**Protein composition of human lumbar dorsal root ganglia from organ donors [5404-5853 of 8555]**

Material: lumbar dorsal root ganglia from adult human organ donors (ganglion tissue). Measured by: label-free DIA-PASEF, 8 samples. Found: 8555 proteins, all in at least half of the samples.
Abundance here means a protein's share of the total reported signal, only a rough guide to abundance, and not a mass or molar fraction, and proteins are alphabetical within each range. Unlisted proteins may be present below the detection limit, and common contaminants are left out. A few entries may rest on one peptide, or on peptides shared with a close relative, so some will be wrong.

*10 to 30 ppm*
AAAS Aladin
AAMP Angio-associated migratory cell protein
ABCA3 Phospholipid-transporting ATPase ABCA3
ABCB4 Phosphatidylcholine translocator ABCB4
ABCB6 ATP-binding cassette sub-family B member 6
ABCC4 ATP-binding cassette sub-family C member 4
ABHD6 Monoacylglycerol lipase ABHD6
ACAD11 Acyl-CoA dehydrogenase family member 11
ACOX2 Peroxisomal acyl-coenzyme A oxidase 2
ACOX3 Peroxisomal acyl-coenzyme A oxidase 3
ADAM23 Disintegrin and metalloproteinase domain-containing protein 23
ADAMTSL1 ADAMTS-like protein 1
ADIPOQ Adiponectin
ADNP Activity-dependent neuroprotector homeobox protein
AK6 Adenylate kinase isoenzyme 6
AKT1S1 Proline-rich AKT1 substrate 1
ALKBH5 RNA demethylase ALKBH5
ALS2 Alsin
AMN1 Protein AMN1 homolog
AMT Aminomethyltransferase, mitochondrial
AMZ2 Archaemetzincin-2
ANKRD27 Ankyrin repeat domain-containing protein 27
ANKRD40 Ankyrin repeat domain-containing protein 40
APBA1 Amyloid-beta A4 precursor protein-binding family A member 1
APBB1 Amyloid beta precursor protein binding family B member 1
APOBR Apolipoprotein B receptor
ARAF Serine/threonine-protein kinase A-Raf
ARHGAP19 Rho GTPase-activating protein 19
ARHGAP24 Rho GTPase-activating protein 24
ARHGAP42 Rho GTPase-activating protein 42
ARHGAP44 Rho GTPase-activating protein 44
ARHGAP6 Rho GTPase-activating protein 6
ARHGAP9 Rho GTPase-activating protein 9
ARHGEF10L Rho guanine nucleotide exchange factor 10-like protein
ARHGEF26 Rho guanine nucleotide exchange factor 26
ARRDC1 Arrestin domain-containing protein 1
ARSD Arylsulfatase D
ASAP3 Arf-GAP with SH3 domain, ANK repeat and PH domain-containing protein 3
ASB6 Ankyrin repeat and SOCS box protein 6
ASTN1 Astrotactin-1
ASTN2 Astrotactin-2
ATG101 Autophagy-related protein 101
ATM Serine-protein kinase ATM
ATP11A Phospholipid-transporting ATPase IH
ATP2B2 Plasma membrane calcium-transporting ATPase 2
ATRNL1 Attractin-like protein 1
B3GLCT Beta-1,3-glucosyltransferase
BAP18
BBS2 BBSome complex member BBS2
BCAS2 Pre-mRNA-splicing factor SPF27
BCAS3 BCAS3 microtubule associated cell migration factor
BCCIP BRCA2 and CDKN1A-interacting protein
BCKDHB 2-oxoisovalerate dehydrogenase subunit beta, mitochondrial
BET1L BET1-like protein
BHMT Betaine--homocysteine S-methyltransferase 1
BLOC1S3 Biogenesis of lysosome-related organelles complex 1 subunit 3
BLOC1S5 Biogenesis of lysosome-related organelles complex 1 subunit 5
BMP8A Bone morphogenetic protein 8A
BRAP BRCA1-associated protein
BRAT1 Integrator complex assembly factor BRAT1
BRIX1 Ribosome biogenesis protein BRX1 homolog
BRSK1 Serine/threonine-protein kinase BRSK1
C17orf75 Protein Njmu-R1
CA13 Carbonic anhydrase 13
CA5B Carbonic anhydrase 5B, mitochondrial
CADPS2 Calcium-dependent secretion activator 2
CALCOCO1 Calcium-binding and coiled-coil domain-containing protein 1
CASP4 Caspase-4
CASP7 Caspase-7
CCDC134 Coiled-coil domain-containing protein 134
CCDC43 Coiled-coil domain-containing protein 43
CCDC88C Protein Daple
CCR1 C-C chemokine receptor type 1
CD33 Myeloid cell surface antigen CD33
CDC23 Cell division cycle protein 23 homolog
CDC42BPG Serine/threonine-protein kinase MRCK gamma
CDC42SE2 CDC42 small effector protein 2
CDKAL1 Threonylcarbamoyladenosine tRNA methylthiotransferase
CDKN1B Cyclin-dependent kinase inhibitor 1B
CEMIP2 Cell surface hyaluronidase CEMIP2
CENPC Centromere protein C
CEP41 Centrosomal protein of 41 kDa
CFHR2 Complement factor H-related protein 2
CHADL Chondroadherin-like protein
CHI3L1 Chitinase-3-like protein 1
CHN1 N-chimaerin
CIB1 Calcium and integrin-binding protein 1
CKMT2 Creatine kinase S-type, mitochondrial
CLEC16A Protein CLEC16A
CLEC2L C-type lectin domain family 2 member L
CLIP3 CAP-Gly domain-containing linker protein 3
CLVS1 Clavesin-1
CMKLR1 Chemerin-like receptor 1
CNDP1 Beta-Ala-His dipeptidase
CNKSR2 Connector enhancer of kinase suppressor of ras 2
CNTFR Ciliary neurotrophic factor receptor subunit alpha
CNTN4 Contactin-4
COPS7B COP9 signalosome complex subunit 7b
COPZ2 Coatomer subunit zeta-2
CPSF3 Cleavage and polyadenylation specificity factor subunit 3
CRNKL1 Crooked neck-like protein 1
CSNK1G2 Casein kinase I isoform gamma-2
CTDP1 RNA polymerase II subunit A C-terminal domain phosphatase
CYLD Ubiquitin carboxyl-terminal hydrolase CYLD
CYP4B1 Cytochrome P450 4B1
DAAM1 Disheveled-associated activator of morphogenesis 1
DAGLB Diacylglycerol lipase-beta
DCAF6 DDB1- and CUL4-associated factor 6
DDX54 ATP-dependent RNA helicase DDX54
DECR2 Peroxisomal 2,4-dienoyl-CoA reductase [(3E)-enoyl-CoA-producing]
DENND3 DENN domain-containing protein 3
DEPTOR DEP domain-containing mTOR-interacting protein
DHH Desert hedgehog protein
DHRS13 Dehydrogenase/reductase SDR family member 13
DHX29 ATP-dependent RNA helicase DHX29
DLG2 Disks large homolog 2
DLG3 Disks large homolog 3
DNAAF5 Dynein axonemal assembly factor 5
DNAJB14 DnaJ homolog subfamily B member 14
DNAJC17 DnaJ homolog subfamily C member 17
DNTTIP2 Deoxynucleotidyltransferase terminal-interacting protein 2
DOCK8 Dedicator of cytokinesis protein 8
DOK1 Docking protein 1
DOP1B Protein DOP1B
DPP10 Inactive dipeptidyl peptidase 10
DPY19L3 Protein C-mannosyl-transferase DPY19L3
DVL1 Segment polarity protein dishevelled homolog DVL-1
DVL2 Segment polarity protein dishevelled homolog DVL-2
DVL3 Segment polarity protein dishevelled homolog DVL-3
EDC3 Enhancer of mRNA-decapping protein 3
EDEM3 ER degradation-enhancing alpha-mannosidase-like protein 3
EDNRB Endothelin receptor type B
EFR3B Protein EFR3 homolog B
EIF2AK4 eIF-2-alpha kinase GCN2
ELAC2 Zinc phosphodiesterase ELAC protein 2
ELOVL1 Very long chain fatty acid elongase 1
ENO3 Beta-enolase
EPHA4 Ephrin type-A receptor 4
EPHB3 Ephrin type-B receptor 3
EPM2A
EPS8L2 Epidermal growth factor receptor kinase substrate 8-like protein 2
F3 Tissue factor
FAM177A1 Protein FAM177A1
FAM20B Glycosaminoglycan xylosylkinase
FAM98C Protein FAM98C
FASTKD5 FAST kinase domain-containing protein 5, mitochondrial
FBXL20 F-box/LRR-repeat protein 20
FCN3 Ficolin-3
FGFR1 Fibroblast growth factor receptor 1
FNBP1L Formin-binding protein 1-like
FNDC3B Fibronectin type III domain-containing protein 3B
FYB1 FYN-binding protein 1
GADD45GIP1 Large ribosomal subunit protein mL64
GBP4 Guanylate-binding protein 4
GCC1 GRIP and coiled-coil domain-containing protein 1
GFOD1 Glucose-fructose oxidoreductase domain-containing protein 1
GIMAP7 GTPase IMAP family member 7
GIMAP8 GTPase IMAP family member 8
GLE1 mRNA export factor GLE1
GLMN Glomulin
GLT8D1 Glycosyltransferase 8 domain-containing protein 1
GOLGA1 Golgin subfamily A member 1
GOLIM4 Golgi integral membrane protein 4
GPAT3 Glycerol-3-phosphate acyltransferase 3
GPN1 GPN-loop GTPase 1
GPR101 Probable G-protein coupled receptor 101
GRAMD4 GRAM domain-containing protein 4
GRK5 G protein-coupled receptor kinase 5
GRN Progranulin
GTPBP6 Putative GTP-binding protein 6
GTPBP8 GTP-binding protein 8
HAT1 Histone acetyltransferase type B catalytic subunit
HECW1 E3 ubiquitin-protein ligase HECW1
HIP1R Huntingtin-interacting protein 1-related protein
HK3 Hexokinase-3
HMBOX1 Homeobox-containing protein 1
HMGN3 High mobility group nucleosome-binding domain-containing protein 3
HOMER3 Homer protein homolog 3
HPGDS Hematopoietic prostaglandin D synthase
HS2ST1 Heparan sulfate 2-O-sulfotransferase 1
ICOSLG ICOS ligand
IFI44 Interferon-induced protein 44
IGHV1-46 Immunoglobulin heavy variable 1-46
IGHV2-26 Immunoglobulin heavy variable 2-26
IGHV3-43D Immunoglobulin heavy variable 3-43D
IGHV5-10-1 Immunoglobulin heavy variable 5-10-1
IGKV6-21 Immunoglobulin kappa variable 6-21
IGLV9-49 Immunoglobulin lambda variable 9-49
IGSF3 Immunoglobulin superfamily member 3
IL4I1 L-amino-acid oxidase
INPP4A Inositol polyphosphate-4-phosphatase type I A
INTS10 Integrator complex subunit 10
INTS11 Integrator complex subunit 11
IPO8 Importin-8
IRS2 Insulin receptor substrate 2
IVNS1ABP Influenza virus NS1A-binding protein
JMJD7 Bifunctional peptidase and (3S)-lysyl hydroxylase JMJD7
JMY Junction-mediating and -regulatory protein
JUND Transcription factor JunD
KALRN Kalirin
KATNAL1 Katanin p60 ATPase-containing subunit A-like 1
KBTBD3 Kelch repeat and BTB domain-containing protein 3
KCNA1 Potassium voltage-gated channel subfamily A member 1
KIF1B Kinesin-like protein KIF1B
KLC4 Kinesin light chain 4
LACC1 Purine nucleoside phosphorylase LACC1
LAGE3 EKC/KEOPS complex subunit LAGE3
LCLAT1 Lysocardiolipin acyltransferase 1
LCP2 Lymphocyte cytosolic protein 2
LEO1 RNA polymerase-associated protein LEO1
LGI1 Leucine-rich glioma-inactivated protein 1
LGI4 Leucine-rich repeat LGI family member 4
LIMK1 LIM domain kinase 1
LMBRD2 G-protein coupled receptor-associated protein LMBRD2
LMF1 Lipase maturation factor 1
LRRC20 Leucine-rich repeat-containing protein 20
LRRC4B Leucine-rich repeat-containing protein 4B
LRRC8D Volume-regulated anion channel subunit LRRC8D
MAEA E3 ubiquitin-protein transferase MAEA
MAN1A2 Mannosyl-oligosaccharide 1,2-alpha-mannosidase IB
MANEAL Glycoprotein endo-alpha-1,2-mannosidase-like protein
MAP2K7 Dual specificity mitogen-activated protein kinase kinase 7
MAP3K5 Mitogen-activated protein kinase kinase kinase 5
MAP3K6 Mitogen-activated protein kinase kinase kinase 6
MARK3 MAP/microtubule affinity-regulating kinase 3
MAST2 Microtubule-associated serine/threonine-protein kinase 2
MCFD2 Multiple coagulation factor deficiency protein 2
MCM3AP Germinal-center associated nuclear protein
MED20 Mediator of RNA polymerase II transcription subunit 20
MEMO1 Protein MEMO1
METTL14 N(6)-adenosine-methyltransferase non-catalytic subunit METTL14
MFN1 Mitofusin-1
MIA Melanoma-derived growth regulatory protein
MITF Microphthalmia-associated transcription factor
MORC3 MORC family CW-type zinc finger protein 3
MPC1 Mitochondrial pyruvate carrier 1
MPHOSPH8 M-phase phosphoprotein 8
MRGBP MRG/MORF4L-binding protein
MRPL2 Large ribosomal subunit protein uL2m
MRPL20 Large ribosomal subunit protein bL20m
MRPL30 Large ribosomal subunit protein uL30m
MRPL35 Large ribosomal subunit protein bL35m
MRPL41 Large ribosomal subunit protein mL41
MRPL50 Large ribosomal subunit protein mL50
MRPS12 Small ribosomal subunit protein uS12m
MRPS14 Small ribosomal subunit protein uS14m
MSH3 DNA mismatch repair protein Msh3
MSL3 MSL complex subunit 3
MSRB2 Methionine-R-sulfoxide reductase B2, mitochondrial
MSRB3 Methionine-R-sulfoxide reductase B3
MT-CO3 Cytochrome c oxidase subunit 3
MT-ND5 NADH-ubiquinone oxidoreductase chain 5
MTHFS 5-formyltetrahydrofolate cyclo-ligase
MTIF3 Translation initiation factor IF-3, mitochondrial
MTMR12 Myotubularin-related protein 12
NAA30 N-alpha-acetyltransferase 30
NAAA N-acylethanolamine-hydrolyzing acid amidase
NAT8L N-acetylaspartate synthetase
NFKBIB NF-kappa-B inhibitor beta
NHEJ1 Non-homologous end-joining factor 1
NMD3 60S ribosomal export protein NMD3
NME7 Nucleoside diphosphate kinase homolog 7
NT5C3B 7-methylguanosine phosphate-specific 5'-nucleotidase
NTMT1 N-terminal Xaa-Pro-Lys N-methyltransferase 1
NUB1 NEDD8 ultimate buster 1
NUDT1 Oxidized purine nucleoside triphosphate hydrolase
OLFM1 Noelin
OMD Osteomodulin
OSTM1 Osteopetrosis-associated transmembrane protein 1
OTUD4 OTU domain-containing protein 4
P2RX4 P2X purinoceptor 4
P4HA2 Prolyl 4-hydroxylase subunit alpha-2
PALS1 Protein PALS1
PARD3B Partitioning defective 3 homolog B
PATL1 Protein PAT1 homolog 1
PCDH7 Protocadherin-7
PDCD11 Protein RRP5 homolog
PDCL3 Phosducin-like protein 3
PDE1C Dual specificity calcium/calmodulin-dependent 3',5'-cyclic nucleotide phosphodiesterase 1C
PDGFRL Platelet-derived growth factor receptor-like protein
PDK1 [Pyruvate dehydrogenase (acetyl-transferring)] kinase isozyme 1, mitochondrial
PDK4 [Pyruvate dehydrogenase (acetyl-transferring)] kinase isozyme 4, mitochondrial
PEAK1 Inactive tyrosine-protein kinase PEAK1
PFDN1 Prefoldin subunit 1
PHAF1 Phagosome assembly factor 1
PIGO GPI ethanolamine phosphate transferase 3, catalytic subunit
PIP5K1C Phosphatidylinositol 4-phosphate 5-kinase type-1 gamma
PITPNC1 Cytoplasmic phosphatidylinositol transfer protein 1
PJA1 E3 ubiquitin-protein ligase Praja-1
PKP4 Plakophilin-4
PLA2G4C Cytosolic phospholipase A2 gamma
PLCB2 1-phosphatidylinositol 4,5-bisphosphate phosphodiesterase beta-2
PLEKHD1 Pleckstrin homology domain-containing family D member 1
PLEKHF1 Pleckstrin homology domain-containing family F member 1
PLEKHM2 Pleckstrin homology domain-containing family M member 2
PNISR Arginine/serine-rich protein PNISR
PNKP Bifunctional polynucleotide phosphatase/kinase
PNO1 RNA-binding protein PNO1
POGZ Pogo transposable element with ZNF domain
POLB DNA polymerase beta
POLD1 DNA polymerase delta catalytic subunit
POLR1D
PPIC Peptidyl-prolyl cis-trans isomerase C
PPM1H Protein phosphatase 1H
PPP1R3D Protein phosphatase 1 regulatory subunit 3D
PPP1R3F Protein phosphatase 1 regulatory subunit 3F
PPP4R2 Serine/threonine-protein phosphatase 4 regulatory subunit 2
PPTC7 Protein phosphatase PTC7 homolog
PPWD1 Peptidylprolyl isomerase domain and WD repeat-containing protein 1
PRKAB1 5'-AMP-activated protein kinase subunit beta-1
PRKX cAMP-dependent protein kinase catalytic subunit PRKX
PROC Vitamin K-dependent protein C
PRPF38B Pre-mRNA-splicing factor 38B
PRPF39 Pre-mRNA-processing factor 39
PTP4A2 Protein tyrosine phosphatase type IVA 2
PTPN2 Tyrosine-protein phosphatase non-receptor type 2
PTPN5 Tyrosine-protein phosphatase non-receptor type 5
PTPRM Receptor-type tyrosine-protein phosphatase mu
QPCTL Glutaminyl-peptide cyclotransferase-like protein
RAB11FIP1 Rab11 family-interacting protein 1
RAB3B Ras-related protein Rab-3B
RADIL Ras-associating and dilute domain-containing protein
RAPGEF1 Rap guanine nucleotide exchange factor 1
RARS2 Probable arginine--tRNA ligase, mitochondrial
RASL12 Ras-like protein family member 12
RASSF8 Ras association domain-containing protein 8
RB1CC1 RB1-inducible coiled-coil protein 1
RBM15 RNA-binding protein 15
RBM28 RNA-binding protein 28
RBM34 RNA-binding protein 34
RBM6 RNA-binding protein 6
RCAN1 Calcipressin-1
RCC1L RCC1-like G exchanging factor-like protein
RCOR1 REST corepressor 1
RELL1 RELT-like protein 1
RET Proto-oncogene tyrosine-protein kinase receptor Ret
RFC3 Replication factor C subunit 3
RFC4 Replication factor C subunit 4
RFC5 Replication factor C subunit 5
RMND1 Required for meiotic nuclear division protein 1 homolog
RNASE4 Ribonuclease 4
RNF123 E3 ubiquitin-protein ligase RNF123
RNF13 E3 ubiquitin-protein ligase RNF13
RNF32 RING finger protein 32
RPF2 Ribosome production factor 2 homolog
RPL26L1 Ribosomal protein uL24-like
RPS29 Small ribosomal subunit protein uS14
RPS6KC1 Ribosomal protein S6 kinase delta-1
RTF1 RNA polymerase-associated protein RTF1 homolog
S1PR2 Sphingosine 1-phosphate receptor 2
SAP30BP SAP30-binding protein
SARAF Store-operated calcium entry-associated regulatory factor
SARDH Sarcosine dehydrogenase, mitochondrial
SCAMP5 Secretory carrier-associated membrane protein 5
SCARF2 Scavenger receptor class F member 2
SCN11A Sodium channel protein type 11 subunit alpha
SCN4B Sodium channel regulatory subunit beta-4
SCRN3 Secernin-3
SDC4 Syndecan-4
SECISBP2L Selenocysteine insertion sequence-binding protein 2-like
SELENOH Selenoprotein H
SELENOM Selenoprotein M
SENP3 Sentrin-specific protease 3
SF3B4 Splicing factor 3B subunit 4
SFRP5 Secreted frizzled-related protein 5
SHBG Sex hormone-binding globulin
SHH Sonic hedgehog protein
SIK3 Serine/threonine-protein kinase SIK3
SLC25A23 Mitochondrial adenyl nucleotide antiporter SLC25A23
SLC25A29 Mitochondrial basic amino acids transporter
SLC2A13 Proton myo-inositol cotransporter
SLC35A2 UDP-galactose translocator
SLC4A2 Anion exchange protein 2
SLC6A15 Sodium-dependent neutral amino acid transporter B(0)AT2
SLC7A1 High affinity cationic amino acid transporter 1
SLC7A2 Cationic amino acid transporter 2
SLFN11 Schlafen family member 11
SMAD5 Mothers against decapentaplegic homolog 5
SMARCB1 SWI/SNF-related matrix-associated actin-dependent regulator of chromatin subfamily B member 1
SMG8 Nonsense-mediated mRNA decay factor SMG8
SMG9 Nonsense-mediated mRNA decay factor SMG9
SMOC1 SPARC-related modular calcium-binding protein 1
SNX16 Sorting nexin-16
SNX8 Sorting nexin-8
SPG11 Spatacsin
SPHK2 Sphingosine kinase 2
SPTA1 Spectrin alpha chain, erythrocytic 1
SRBD1 S1 RNA-binding domain-containing protein 1
STAC SH3 and cysteine-rich domain-containing protein
STARD7 StAR-related lipid transfer protein 7, mitochondrial
STRADA STE20-related kinase adapter protein alpha
SURF6 Surfeit locus protein 6
SYBU Syntabulin
SYN1 Synapsin-1
SYNRG Synergin gamma
TAF7 Transcription initiation factor TFIID subunit 7
TAPBPL Tapasin-related protein
TFCP2 Alpha-globin transcription factor CP2
TFIP11 Tuftelin-interacting protein 11
THG1L Probable tRNA(His) guanylyltransferase
TIMM17B Mitochondrial import inner membrane translocase subunit Tim17-B
TIMM23 Mitochondrial import inner membrane translocase subunit Tim23
TM4SF1 Transmembrane 4 L6 family member 1
TMEM181 Transmembrane protein 181
TMEM19 Transmembrane protein 19
TMEM223 Transmembrane protein 223
TMEM259 Membralin
TMEM50B Transmembrane protein 50B
TOM1L1 TOM1-like protein 1
TOP3B DNA topoisomerase 3-beta-1
TOR1B Torsin-1B
TPGS1 Tubulin polyglutamylase complex subunit 1
TPRKB EKC/KEOPS complex subunit TPRKB
TRAF6 TNF receptor-associated factor 6
TRAPPC11 Trafficking protein particle complex subunit 11
TRIM26 Tripartite motif-containing protein 26
TRIM4 E3 ubiquitin-protein ligase TRIM4
TRIM58 E3 ubiquitin-protein ligase TRIM58
TRUB1 Pseudouridylate synthase TRUB1
TTC9 Tetratricopeptide repeat protein 9A
TXNDC9 Thioredoxin domain-containing protein 9
UBR3 E3 ubiquitin-protein ligase UBR3
UBR7 Putative E3 ubiquitin-protein ligase UBR7
UHRF1BP1
UPF2 Regulator of nonsense transcripts 2
USF2 Upstream stimulatory factor 2
USP16 Ubiquitin carboxyl-terminal hydrolase 16
USP32 Ubiquitin carboxyl-terminal hydrolase 32
UTP14A U3 small nucleolar RNA-associated protein 14 homolog A
UXS1 UDP-glucuronic acid decarboxylase 1
UXT Protein UXT
VAV2 Guanine nucleotide exchange factor VAV2
VPS13D Intermembrane lipid transfer protein VPS13D
VSIR V-type immunoglobulin domain-containing suppressor of T-cell activation
WDR43 WD repeat-containing protein 43
WDR45B WD repeat domain phosphoinositide-interacting protein 3
WDTC1 WD and tetratricopeptide repeats protein 1
WRNIP1 ATPase WRNIP1
WWOX WW domain-containing oxidoreductase
XPNPEP2 Xaa-Pro aminopeptidase 2
XPO5 Exportin-5
XYLB Xylulose kinase
YIPF3 Protein YIPF3
ZC3H13 Zinc finger CCCH domain-containing protein 13
ZC3H7B Zinc finger CCCH domain-containing protein 7B
ZDHHC20 Palmitoyltransferase ZDHHC20
ZEB2 Zinc finger E-box-binding homeobox 2
ZFYVE1 Zinc finger FYVE domain-containing protein 1
ZNF445 Zinc finger protein 445
ZNF622 Cytoplasmic 60S subunit biogenesis factor ZNF622